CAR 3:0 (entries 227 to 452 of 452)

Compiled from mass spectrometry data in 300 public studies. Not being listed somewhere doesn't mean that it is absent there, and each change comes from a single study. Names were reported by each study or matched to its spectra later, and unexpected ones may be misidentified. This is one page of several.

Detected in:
- large intestine contents (Mus musculus) — 1 study
- large intestine contents (Mus musculus with Eggerthella lenta) — 1 study
- small intestine contents (Mus musculus) — 1 study
- small intestine contents (Mus musculus with Eggerthella lenta) — 1 study
- choroid plexus (Mus musculus) — 1 study
- peripheral blood mononuclear cells (Mus musculus) — 1 study
- spleen macrophages (Mus musculus) — 1 study
- liver macrophages (Mus musculus) — 1 study
- cultured kidney cells (Mus musculus) — 1 study
- fetal brain (Mus musculus) — 1 study
- fetal heart (Mus musculus) — 1 study
- placenta (Mus musculus) — 1 study
- HY19636 cells (Mus musculus) — 1 study
- MEL cells (Mus musculus) — 1 study
- small intestine (Mus musculus) — 1 study
- embryonic liver (Mus musculus) — 1 study
- embryonic cerebrospinal fluid (Mus musculus) — 1 study
- colon mucosa (Mus musculus) — 1 study
- CAR-T cells (Mus musculus) — 1 study
- CD8 CAR-T cells (Mus musculus) — 1 study
- cortex (Mus musculus) — 1 study
- stomach contents (Mus musculus) — 1 study
- proximal small intestine contents (Mus musculus) — 1 study
- mid small intestine contents (Mus musculus) — 1 study
- distal small intestine contents (Mus musculus) — 1 study
- white adipose tissue (Mus musculus) — 1 study
- amygdala (Mus musculus) — 1 study
- feces (Mus musculus with Limosilactobacillus reuteri) — 1 study
- bronchoalveolar lavage fluid (Mus musculus) — 1 study
- bone marrow-derived macrophages (Mus musculus with Escherichia coli) — 1 study
- Pfa1 cells (Mus musculus) — 1 study
- cerebral cortex (Mus musculus) — 1 study
- extensor digitorum longus muscle (Mus musculus) — 1 study
- MPNST cell lines (Mus musculus) — 1 study
- HY15549 cells (Mus musculus) — 1 study
- natural killer cells (Mus musculus) — 1 study
- astrocytes (Mus musculus) — 1 study
- portal vein plasma (Mus musculus) — 1 study
- small cell lung cancer cells (Mus musculus) — 1 study
- blood serum (Oncorhynchus mykiss) — 1 study
- rumen fluid (Ovis aries) — 1 study
- infected red blood cells (Plasmodium falciparum with Homo sapiens) — 1 study
- intestine (Rattus norvegicus) — 1 study
- brain (Rattus norvegicus) — 1 study
- cortex (Rattus norvegicus) — 1 study
- hypothalamus (Rattus norvegicus) — 1 study
- gastrocnemius muscle (Rattus norvegicus) — 1 study
- skeletal muscle (vastus lateralis) (Rattus norvegicus) — 1 study
- heart (Rattus norvegicus) — 1 study
- kidney (Rattus norvegicus) — 1 study
- adrenal gland (Rattus norvegicus) — 1 study
- colon (Rattus norvegicus) — 1 study
- spleen (Rattus norvegicus) — 1 study
- ovary (Rattus norvegicus) — 1 study
- lung (Rattus norvegicus) — 1 study
- small intestine (Rattus norvegicus) — 1 study
- brown adipose tissue (Rattus norvegicus) — 1 study
- white adipose tissue (Rattus norvegicus) — 1 study
- vena cava (Rattus norvegicus) — 1 study
- flag leaf (Triticum aestivum) — 1 study
- cultured cells (Trypanosoma brucei brucei) — 1 study
- feces (microbial community with Mus musculus) — 1 study
- lake water (microbial community) — 1 study
- open ocean seawater (microbial community) — 1 study
- coastal seawater (microbial community) — 1 study
- seawater (microbial community) — 1 study
- sea ice (microbial community) — 1 study
- oceanic water column (microbial community) — 1 study

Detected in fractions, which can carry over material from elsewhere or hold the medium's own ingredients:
- culture medium (Homo sapiens) — 2 studies
- cultured cells, ethyl acetate extract of culture broth (Escherichia coli) — 1 study
- breast milk, fat fraction (Homo sapiens) — 1 study
- breast milk, skim fraction (Homo sapiens) — 1 study
- endometrial mesenchymal stem cells, culture medium (Homo sapiens) — 1 study
- HT-29 cells, culture medium (Homo sapiens) — 1 study
- Caco-2 cells, culture medium (Homo sapiens) — 1 study
- BT-474 cells, culture medium (Homo sapiens) — 1 study
- CAR-T cells, culture medium (Homo sapiens) — 1 study
- heart interstitial fluid, interstitial fluid (Mus musculus) — 1 study
- kidney interstitial fluid, interstitial fluid (Mus musculus) — 1 study
- liver interstitial fluid, interstitial fluid (Mus musculus) — 1 study
- lung interstitial fluid, interstitial fluid (Mus musculus) — 1 study
- mesenchymal stem cells, cytosol (Mus musculus) — 1 study
- mesenchymal stem cells, mitochondria (Mus musculus) — 1 study
- culture medium (Mus musculus) — 1 study
- cultured cells, culture medium (Veillonella parvula) — 1 study
- surface seawater, particulate matter (microbial community) — 1 study

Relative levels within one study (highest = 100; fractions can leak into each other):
- Mus musculus: cerebellum 100, hypothalamus 59, medulla 55, olfactory bulb 54, down to hippocampus 23
- Mus musculus: kidney 100, liver 76, heart 60, lung 31
- Mus musculus: heart interstitial fluid interstitial fluid 100, liver interstitial fluid interstitial fluid 62, kidney interstitial fluid interstitial fluid 45, lung interstitial fluid interstitial fluid 14

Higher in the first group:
- antibiotic treatment vs conventional microbiota, at ZT11 [amygdala of adult male mice]: 2.2× (n=7)
- germ-free vs conventional microbiota, at ZT17 [amygdala of adult male mice]: 2× (n=8)
- immediately after 90-minute run vs before run [plasma of young adult volunteers]: 1.6× (n=19)
- Roux-en-Y gastric bypass vs diet-induced obesity without surgery [blood plasma of male Wistar rats]: 2.8× (n=4)
- LCT-MCT ketogenic diet vs control diet [plasma of mice bearing A375 human melanoma xenografts]: 1.8× (n=10)
- LCT-MCT ketogenic diet vs control diet [plasma of mice bearing WM3000 human melanoma xenografts]: 2.1× (n=12)
- male vs female, sedentary controls [blood plasma of adult male F344 rats vs blood plasma of adult female F344 rats]: 1.7× (n=5)
- diabetic vs healthy, both fasted [serum of pet dogs]: 1.9× (n=9)
- 8% hypoxia for 2 days vs normoxia [serum of mice]: 2.1× (n=8)
- offspring high-fat diet vs control diet, mothers on control diet [serum of adult male C57BL/6J mice]: 1.7× (n=7)
- fluoxetine vs saline in group-housed rats [serum of adult male Wistar rats]: 2.4× (n=8)
- immediately after race walk vs before race walk [serum of male student race-walking athletes]: 1.6× (n=19)
- heat-killed vs live E. coli (MOI 25, 18 h) [bone marrow-derived macrophages from mice]: 1.6× (n=3)
- heat-killed vs live E. coli (6 h), wild type [bone marrow-derived macrophages differentiated in culture from mice]: 2.5× (n=7)
- killed Citrobacter rodentium (4 h) vs untreated [bone marrow-derived macrophages from mice]: 2.9× (n=4)
- killed Listeria innocua (4 h) vs untreated [bone marrow-derived macrophages from mice]: 5.5× (n=4)
- killed Pseudomonas aeruginosa (4 h) vs untreated [bone marrow-derived macrophages from mice]: 2.9× (n=4)
- Th17 conditions vs no added cytokines, wild type [in vitro differentiated CD4+ T cells from wild-type C57BL/6 mice]: 2.7× (n=3)
- metronidazole vs placebo, both on high-fat diet [cecal contents of 129S1/SvImJ mice]: 5.3× (n=4)
- metronidazole vs placebo, both on high-fat diet [cecal contents of C57BL/6J mice]: 3.2× (n=4)
- conventional microbiota vs germ-free [cecal contents of adult male Swiss Webster mice]: 3.5× (n=3)
- Bacteroides thetaiotaomicron mono-colonization vs germ-free [cecal contents of adult male Swiss Webster mice]: 6.7× (n=4)
- embryonic (E14.5) CSF vs adult female CSF, both fresh [fresh cerebrospinal fluid of CD-1 mice vs fresh cerebrospinal fluid of adult CD-1 mice]: 14× (n=4)
- embryonic (E14.5) CSF vs adult male CSF, both fresh [fresh cerebrospinal fluid of CD-1 mice vs fresh cerebrospinal fluid of adult CD-1 mice]: 13× (n=4)
- embryonic (E14.5) CSF vs adult female CSF, both frozen [frozen cerebrospinal fluid of CD-1 mice vs frozen cerebrospinal fluid of adult CD-1 mice]: 23× (n=4)
- embryonic (E14.5) CSF vs adult male CSF, both frozen [frozen cerebrospinal fluid of CD-1 mice vs frozen cerebrospinal fluid of adult CD-1 mice]: 21× (n=4)
- day 18 of induction therapy (including pegylated asparaginase) vs diagnosis before treatment [cerebrospinal fluid of pediatric acute lymphoblastic leukemia patients]: 1.9× (n=57)
- conventional microbiota vs germ-free [feces of adult male Swiss Webster mice]: 4.2× (n=3)
- Bacteroides thetaiotaomicron mono-colonization vs germ-free [feces of adult male Swiss Webster mice]: 6.7× (n=4)
- grain-based chow vs low-fiber purified diet, both with anti-PD-1 [feces of female C57BL/6J mice bearing subcutaneous tumors]: 2.8× (n=6)
- high temperature vs control temperature, 10 days [flag leaves of stay-green bread wheat genotype]: 2.7× (n=6)
- 10 Gy irradiation vs no irradiation, both iron-infused [heart of adult mice]: 1.9× (n=5)
- 11 Gy irradiation vs no irradiation, both iron-infused [heart of adult mice]: 2.3× (n=5)
- SNAT2 knockout (no doxycycline) vs SNAT2 re-expressed (doxycycline) [mouse HY15549 iSNAT2 KPC pancreatic cancer cells (endogenous Slc38a2 deleted, dox-inducible human SLC38A2)]: 9× (n=5)
- DON vs untreated [HY19636 mouse pancreatic ductal adenocarcinoma cells]: 4.5× (n=3)
- DRP-104 vs untreated [HY19636 mouse pancreatic ductal adenocarcinoma cells]: 2× (n=3)
- CID661578 (10 µM, 24 h) vs DMSO [whole 5 dpf zebrafish larvae (pools of 10)]: 2.2× (n=6)
- involution day 4 vs lactation day 10 [liver of female rats]: 2.1× (n=4)
- involution day 6 vs lactation day 10 [liver of female rats]: 2.2× (n=5)
- involution day 8 vs lactation day 10 [liver of female rats]: 1.7× (n=5)
- involution day 10 vs lactation day 10 [liver of female rats]: 2.1× (n=4)
- intermittent fasting vs ad libitum feeding, in wild-type mice [liver of adult mice]: 1.9× (n=4)
- long-chain triglyceride ketogenic diet vs control diet [WM47 human melanoma xenograft tumors in mice]: 1.5× (n=7)
- enzalutamide vs vehicle [16D human prostate cancer xenograft tumors in NSG mice]: 1.9× (n=3)
- SC144 vs vehicle, both in monocrotaline rats [right ventricular free wall of adult male rats]: 2.7× (n=10)
- AOX overexpression vs RFP, both treated with 50 uM BCS [human SEM leukemia cells overexpressing AOX vs human SEM leukemia cells expressing RFP]: 1.8× (n=3)
- ZT22 vs ZT10 in wild type [quadriceps muscle of 8-month-old male mice]: 2.1× (n=3)
- Ndufs4 knockout vs wild type [urine of fasted male mice]: 2.3× (n=25)

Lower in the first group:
- antimycin and myxothiazol (24 h) vs ethanol vehicle, in wild-type cells [human 143B osteosarcoma cells]: 2.9× (n=3)
- antimycin and myxothiazol (24 h) vs ethanol vehicle, in ScURA-expressing cells [human 143B osteosarcoma cells]: 1.6× (n=3)
- ranolazine vs no ranolazine in vemurafenib-resistant cells [human A375 melanoma cells]: 2.4× (n=4)
- high-fat diet vs normal chow [blood plasma of adult male C57BL/6J mice]: 1.7× (n=6)
- antibiotic cocktail vs normal drinking water, both exposed to air [serum of adult male C57BL/6J mice]: 1.6× (n=7)
- low-fiber purified diet vs chow, both with anti-PD-1 [serum of female C57BL/6J mice bearing subcutaneous tumors]: 1.8× (n=8)
- LPS priming and ATP stimulation vs untreated [bone marrow-derived macrophages from mice, cultured with L929-conditioned medium]: 1.9× (n=4)
- live E. coli (18 h) vs untreated, wild type [bone marrow-derived macrophages differentiated in culture from mice]: 3.3× (n=3)
- heat-killed E. coli (18 h) vs untreated, wild type [bone marrow-derived macrophages differentiated in culture from mice]: 3.1× (n=3)
- PTEN, TP53, CDKN2A and CDKN2B knockout vs wild type, both 1 month old [human iPSC-derived brain organoids]: 2.5× (n=5)
- 5 uM Fasnall vs untreated [human BT-474 breast cancer cells (intracellular metabolites)]: 4.5× (n=3)
- 40 uM Fasnall vs untreated [human BT-474 breast cancer cells (intracellular metabolites)]: 15× (n=3)
- 40 uM Fasnall plus 5 mM dimethylmalonate vs 40 uM Fasnall alone [human BT-474 breast cancer cells (intracellular metabolites)]: 1.7× (n=3)
- graft-versus-host disease vs control [CD8 T cells purified from mice 7 days after bone marrow transplantation]: 5.1× (n=3)
- vancomycin vs placebo, both on high-fat diet [cecal contents of C57BL/6J mice]: 1.8× (n=4)
- 24 h after C. difficile challenge vs before challenge [cecal content of cefoperazone-treated adult C57BL/6 mice]: 1.9× (n=7)
- 129S6 vs C57BL/6J [cecal contents of male 129S6 mice fed a high-fat diet vs cecal contents of male C57BL/6J mice fed a high-fat diet]: 4.2× (n=6)
- ampicillin vs vehicle, both with mock gavage [cecum tissue of 8-week-old female C57BL/6J mice]: 2.9× (n=5)
- amoxicillin vs vehicle [luminal contents of the colon of C57BL/6 mice]: 2.8× (n=5)
- MIPS15 (1 µM, 5 h) vs DMSO [cultured bloodstream-form Trypanosoma brucei brucei strain 427 cells]: 2.7× (n=4)
- stromal cell conditioned medium vs unconditioned medium [culture medium conditioned by mouse OP9 stromal cells vs DMEM culture medium incubated without cells]: 1.8× (n=5)
- amoxicillin vs vehicle [luminal contents of the distal small intestine of C57BL/6 mice]: 2.9× (n=6)
- 8 Gy irradiation vs not irradiated, both after saline infusion [stool of mice]: 1.9× (n=4)
- 10 Gy irradiation vs not irradiated, both after iron dextran infusion [stool of mice]: 1.9× (n=4)
- age 24 months vs birth [feces of infants and young children]: 19× (n=40)
- DSS plus GOS and L. reuteri vs DSS alone [feces of 8-week-old male C57BL/6 mice]: 4× (n=6)
- high-cellulose purified diet with 8% inulin vs low-fiber purified diet, both with anti-PD-1 [feces of female C57BL/6J mice bearing subcutaneous tumors]: 1.9× (n=6)
- specific pathogen free microbiota vs germ-free [feces of adult male C57BL/6 mice]: 8.5× (n=6)
- Fh1 knockout vs Fh1fl/fl, both with non-targeting siRNA [mouse Fh1-/- kidney-derived cell clones CL1 and CL19 vs mouse Fh1fl/fl kidney-derived cells]: 10× (n=5)
- 5 days low serum vs standard culture, patient fibroblasts [cultured human fibroblasts from patients]: 1.5× (n=7)
- glial Ak1 knockdown vs control [heads of adult Drosophila melanogaster]: 2.9× (n=3)
- Rev-erbα/β cardiomyocyte knockout vs wild type, both on chow diet [heart ventricle of male mice]: 3.1× (n=3)
- Rev-erbα/β cardiomyocyte knockout vs wild type, both on high-fat high-sucrose diet [heart ventricle of male mice]: 3.5× (n=3)
- Rev-erb alpha/beta cardiomyocyte knockout vs wild type, both harvested at ZT6 [heart ventricles of 10-week-old male mice]: 2.3× (n=3)
- Rev-erb alpha/beta cardiomyocyte knockout vs wild type, both harvested at ZT18 [heart ventricles of 10-week-old male mice]: 2.4× (n=3)
- BAY 2402234 vs DMSO, in empty-vector cells [human HOG oligodendroglioma cells expressing empty vector]: 2.3× (n=8)
- BAY 2402234 vs DMSO, in IDH1 R132H cells [human HOG oligodendroglioma cells expressing IDH1 R132H]: 1.6× (n=8)
- IDH1 R132H vs empty vector, both with DMSO [human HOG oligodendroglioma cells expressing IDH1 R132H vs human HOG oligodendroglioma cells expressing empty vector]: 1.6× (n=8)
- cystine deprivation vs complete medium [human HT1080 fibrosarcoma cells]: 2× (n=3)
- Dars2 knockout vs control, both Dars2 fl/fl mice given tamoxifen [intestinal epithelial cells from the proximal small intestine of adult Dars2 fl/fl mice]: 6.8× (n=8)
- 100 nM folic acid vs 2,000 nM folic acid (6 days) [human K562 cells cultured in RPMI]: 1.5× (n=4)
- 100 nM folic acid for 8 days vs 2,000 nM folic acid [human K562 cells]: 1.9× (n=3)
- nephron progenitor Tsc1 knockout vs wild type, both vehicle [kidneys of newborn (P0) mice]: 1.5× (n=7)
- Fh1 knockout vs Fh1 floxed, both with Cas9 only [Fh1 floxed mouse kidney epithelial cells expressing Cas9]: 8.4× (n=3)
- Fh1 knockout vs Fh1 floxed, both with Cas9 only [Fh1 floxed mouse kidney epithelial cells expressing Cas9]: 15× (n=3)
- olaparib (320 uM, 24 h) vs untreated [human Kuramochi ovarian cancer cells, drug-naive parental]: 1.9× (n=3)
- olaparib (320 uM, 24 h) vs untreated, in resistant cells [human Kuramochi ovarian cancer cells adapted to 320 uM olaparib]: 3× (n=3)
- maternal Western-style diet vs maternal chow diet [liver of weanling male mice born to dams fed chow or Western-style diet]: 3.3× (n=3)
- db/db vs WT, both exposed to room air [lungs of 10-week-old female db/db mice vs lungs of 10-week-old female WT C57BL/6J mice]: 1.6× (n=8)
- 100 nM folic acid vs 2,000 nM folic acid, both with vehicle [mouse erythroleukemia (MEL) cells]: 1.6× (n=3)
- inosine vs vehicle, both in 2,000 nM folic acid [mouse erythroleukemia (MEL) cells]: 2.7× (n=3)
- inosine vs vehicle, both in 100 nM folic acid [mouse erythroleukemia (MEL) cells]: 1.7× (n=3)
- 100 nM folic acid vs 2000 nM folic acid, both with vehicle [mouse erythroleukemia (MEL) cells]: 1.8× (n=3)
- SHIN1 (1.25 uM) vs vehicle, both in 2000 nM folic acid [mouse erythroleukemia (MEL) cells]: 1.7× (n=3)
- 100 nM folic acid for 1 day vs 2,000 nM folic acid [mouse erythroleukemia (MEL) cells in culture]: 2× (n=4)
- 100 nM folic acid for 2 days vs 2,000 nM folic acid [mouse erythroleukemia (MEL) cells in culture]: 3× (n=4)
- 100 nM folic acid for 4 days vs 2,000 nM folic acid [mouse erythroleukemia (MEL) cells in culture]: 9.7× (n=4)
- 100 nM folic acid for 6 days vs 2,000 nM folic acid [mouse erythroleukemia (MEL) cells in culture]: 9.7× (n=3)
- 100 nM folic acid for 8 days vs 2,000 nM folic acid [mouse erythroleukemia (MEL) cells in culture]: 8.7× (n=3)
- hypoxia vs normoxia [bone marrow mesenchymal stem cells from mouse, commercially obtained, cultured]: 1.6× (n=4)
- hypoxia vs normoxia [cytosolic fraction of mouse bone marrow mesenchymal stem cells, cultured]: 1.9× (n=4)
- hypoxia vs normoxia [mitochondrial fraction of mouse bone marrow mesenchymal stem cells, cultured]: 3× (n=4)
- metastatic fibrolamellar carcinoma vs adjacent non-malignant liver [tumor tissue from people with fibrolamellar carcinoma vs liver tissue from people]: 3.9× (n=6)
- mFOLFIRINOX for 24 h vs vehicle [human MiaPaCa-2 pancreatic cancer cells]: 2.3× (n=3)
- amoxicillin vs vehicle [luminal contents of the mid small intestine of C57BL/6 mice]: 2.9× (n=6)
- chemoresistant NCI/ADR-RES vs chemosensitive parental OVCAR-8 cells [human NCI/ADR-RES cancer cells vs human OVCAR-8 ovarian cancer cells]: 4× (n=4)
- primary fibrolamellar carcinoma vs adjacent non-malignant liver [tumor tissue from people with fibrolamellar carcinoma vs liver tissue from people]: 4.6× (n=6)
- 8 Gy irradiation vs not irradiated, after saline infusion [red blood cells of mice]: 1.9× (n=4)
- 9 Gy irradiation vs not irradiated, after saline infusion [red blood cells of mice]: 1.9× (n=4)
- 10 Gy irradiation vs not irradiated, after saline infusion [red blood cells of mice]: 1.5× (n=4)
- 11 Gy irradiation vs not irradiated, after saline infusion [red blood cells of mice]: 1.8× (n=4); this study has 2 more such comparisons
- Babesia divergens infection vs uninfected [human A+ erythrocyte cultures (pellets)]: 2.3× (n=5)
- monocrotaline with vehicle vs control [right ventricular free wall of adult male rats]: 1.6× (n=10)
- SLC31A1 knockout vs control intergenic sgRNA, both expressing RFP [human SEM leukemia cells expressing RFP]: 2× (n=3)
- 50 uM BCS for 14 days vs vehicle, in RFP-expressing cells [human SEM leukemia cells expressing RFP]: 1.8× (n=3)
- BCS vs vehicle [human SEM leukemia cells]: 1.6× (n=3)
- dimerizer (24 h) vs untreated [human U2OS osteosarcoma cells expressing Dmr-PERK]: 3.7× (n=3)
- 4-day vegetarian diet vs habitual omnivorous diet [urine of healthy omnivorous adult women]: 3.2× (n=35)
- day 7 vs day 0 after estrus [uterine flushing fluid of cyclic Holstein cows]: 8.4× (n=4)

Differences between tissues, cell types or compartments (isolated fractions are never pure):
- cerebellum vs cerebral cortex, both 16 weeks old [Mus musculus]: 5.2× higher (n=16)
- cerebellum vs cerebral cortex [brain regions of 92-week-old wild-type C57BL/6N mice]: 2.2× higher (n=16)
- colon vs ileum [gastrointestinal tract samples of dogs]: 10× lower (n=6)
- galea vs brain, day 3 post-infection [Mus musculus tissue homogenate supernatant]: 2.9× lower (n=5)
- kidney vs liver [Mus musculus]: 2.2× lower (n=3)
- kidney vs heart interstitial fluid [Mus musculus interstitial fluid]: 2.7× lower (n=8)
- liver vs kidney [Mus musculus]: 2× higher (n=3)
- liver vs heart interstitial fluid [Mus musculus interstitial fluid]: 2.4× lower (n=8)
- lung vs heart [Mus musculus]: 1.7× lower (n=7)
- lung vs heart interstitial fluid [Mus musculus interstitial fluid]: 5.6× lower (n=8)